## Os02g0720900, Os02g0720900 protein, Oryza sativa

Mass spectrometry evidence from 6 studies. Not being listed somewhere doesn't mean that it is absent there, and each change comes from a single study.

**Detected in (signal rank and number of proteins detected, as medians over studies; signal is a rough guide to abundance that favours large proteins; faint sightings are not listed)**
• shoot; no. 280 of 4300 (1 study)
• shoot (Oryza sativa with Rhizoctonia solani); no. 300 of 4300 (1 study)
• leaf; no. 1000 of 7700 (4 studies, 740 to 5100)
• seedling; no. 910 of 4200 (1 study)

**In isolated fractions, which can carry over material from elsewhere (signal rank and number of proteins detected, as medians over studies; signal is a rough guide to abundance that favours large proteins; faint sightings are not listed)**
• shoot, extracellular vesicles; no. 60 of 3900 (1 study)
• shoot, extracellular vesicles (Oryza sativa with Rhizoctonia solani); no. 97 of 3300 (1 study)